**Type I interferon (IFNα2a) and the cell surface proteome of primary human CD14+ monocytes**

Blood CD14+ monocytes from healthy donors were cultured overnight with or without IFNα2a, a type I interferon that signals through the IFNAR receptor and JAK–STAT to induce hundreds of interferon-stimulated genes. Cell surface glycoproteins were then biotinylated on intact cells, captured on streptavidin and compared between treated and untreated cells from the same donors.

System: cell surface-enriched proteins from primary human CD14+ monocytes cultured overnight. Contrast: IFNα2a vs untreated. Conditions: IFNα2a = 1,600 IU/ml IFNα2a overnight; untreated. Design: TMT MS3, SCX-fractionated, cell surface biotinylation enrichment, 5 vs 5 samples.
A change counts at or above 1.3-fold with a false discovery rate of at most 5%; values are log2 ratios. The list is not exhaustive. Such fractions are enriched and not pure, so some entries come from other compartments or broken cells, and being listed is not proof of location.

Of 503 proteins tested, 23 were higher and 32 lower in “IFNα2a” than in “untreated”.

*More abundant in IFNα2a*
SLAMF7 (SLAM family member 7): +2.0, 5/5 agree, q=0.003; CD38 (ADP-ribosyl cyclase/cyclic ADP-ribose hydrolase 1): +1.9, 5/5 agree, q=0.001; SLAMF1 (Signaling lymphocytic activation molecule): +1.5, 5/5 agree, q=0.005; FFAR2 (Free fatty acid receptor 2): +1.5, 5/5 agree, q=0.001; SEMA4A (Semaphorin-4A): +1.2, 5/5 agree, q=0.007; CD83 (CD83 antigen): +1.1, 5/5 agree, q=0.004; CD274 (Programmed cell death 1 ligand 1): +1.1, 5/5 agree, q=0.02; LILRB4 (Leukocyte immunoglobulin-like receptor subfamily B member 4): +1.0, 5/5 agree, q=0.002; CD40 (Tumor necrosis factor receptor superfamily member 5): +1.0, 5/5 agree, q=0.03; HLA-A (HLA class I histocompatibility antigen, A alpha chain): +1.0, 5/5 agree, q=0.004; FN1 (Fibronectin): +0.9, 4/5 agree, q=0.05; HLA-C (HLA class I histocompatibility antigen, C alpha chain): +0.8, 5/5 agree, q=0.006; HLA-B (HLA class I histocompatibility antigen, B alpha chain): +0.8, 4/5 agree, q=0.04; HLA-E (HLA class I histocompatibility antigen, alpha chain E): +0.7, 5/5 agree, q=0.01; CD22 (B-cell receptor CD22): +0.6, 5/5 agree, q=0.04; HLA-DRB1 (HLA class II histocompatibility antigen, DRB1 beta chain): +0.5, 5/5 agree, q=0.04; BMPR2 (Bone morphogenetic protein receptor type-2): +0.5, 5/5 agree, q=0.04; CYBB (NADPH oxidase 2): +0.5, 5/5 agree, q=0.04.
LILRB2 (Leukocyte immunoglobulin-like receptor subfamily B member 2): +0.5, 5/5 agree, q=0.04; HLA-DPB1 (HLA class II histocompatibility antigen, DP beta 1 chain): +0.5, 5/5 agree, q=0.05; STX11 (Syntaxin-11): +0.5, 5/5 agree, q=0.04; CPM (Carboxypeptidase M): +0.5, 5/5 agree, q=0.03; ADGRE1 (Adhesion G protein-coupled receptor E1): +0.5, 5/5 agree, q=0.04.

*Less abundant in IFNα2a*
THBD (Thrombomodulin): -2.6, 5/5 agree, q=2e-05; GPR68 (G-protein coupled receptor 68): -2.1, 5/5 agree, q=0.001; CD93 (Complement component C1q receptor): -1.8, 5/5 agree, q=0.001; NRP1 (Neuropilin-1): -1.6, 5/5 agree, q=0.001; LRP1 (Prolow-density lipoprotein receptor-related protein 1): -1.5, 5/5 agree, q=0.0001; CLEC5A (C-type lectin domain family 5 member A): -1.5, 5/5 agree, q=0.002; ABCA1 (Phospholipid-transporting ATPase ABCA1): -1.4, 5/5 agree, q=0.002; CSF1R (Macrophage colony-stimulating factor 1 receptor): -1.2, 5/5 agree, q=0.002; IL1RAP (Interleukin-1 receptor accessory protein): -1.1, 5/5 agree, q=0.002; FCGR3A (Low affinity immunoglobulin gamma Fc region receptor III-A): -1.1, 5/5 agree, q=0.006; MET (Hepatocyte growth factor receptor): -1.1, 5/5 agree, q=0.01; CD14 (Monocyte differentiation antigen CD14): -1.0, 5/5 agree, q=0.002; C5AR1 (C5a anaphylatoxin chemotactic receptor 1): -0.9, 5/5 agree, q=0.007.
GPR183 (G-protein coupled receptor 183): -0.9, 5/5 agree, q=0.002; CD59 (CD59 glycoprotein): -0.8, 5/5 agree, q=0.02; SLC7A11 (Cystine/glutamate transporter): -0.8, 5/5 agree, q=0.007; SLC4A7 (Sodium bicarbonate cotransporter 3): -0.7, 5/5 agree, q=0.006; SLC43A2 (Large neutral amino acids transporter small subunit 4): -0.7, 5/5 agree, q=0.005; FCGR2A (Low affinity immunoglobulin gamma Fc region receptor II-a): -0.7, 5/5 agree, q=0.007; INSR (Insulin receptor): -0.7, 5/5 agree, q=0.009; ATP13A3 (Polyamine-transporting ATPase 13A3): -0.7, 5/5 agree, q=0.01; SLC2A3 (Solute carrier family 2, facilitated glucose transporter member 3): -0.6, 5/5 agree, q=0.01; ANPEP (Aminopeptidase N): -0.6, 5/5 agree, q=0.04; FCAR (Immunoglobulin alpha Fc receptor): -0.6, 5/5 agree, q=0.04; IFNAR1 (Interferon alpha/beta receptor 1): -0.6, 5/5 agree, q=0.05; ITGB1 (Integrin beta-1): -0.5, 5/5 agree, q=0.02.
PTPRE (Receptor-type tyrosine-protein phosphatase epsilon): -0.5, 5/5 agree, q=0.03; ADGRE2 (Adhesion G protein-coupled receptor E2): -0.5, 5/5 agree, q=0.05; SEMA4B (Semaphorin-4B): -0.5, 5/5 agree, q=0.04; SLC12A6 (Solute carrier family 12 member 6): -0.5, 5/5 agree, q=0.04; CD44 (CD44 antigen): -0.4, 5/5 agree, q=0.05; ANTXR2 (Anthrax toxin receptor 2): -0.4, 5/5 agree, q=0.05.

Raised proteins include classical interferon targets such as HLA class I and the inhibitory ligand PD-L1 (CD274), along with CD38, SLAMF7, SLAMF1, CD40 and CD83. Several monocyte and macrophage receptors fall, among them CD14, CSF1R, CD93, LRP1, thrombomodulin and the Fc receptor FCGR3A, and IFNAR1 itself is lower, in line with receptor downregulation after ligand engagement. HLA values pool all alleles of each gene, and the size of the response varied between donors.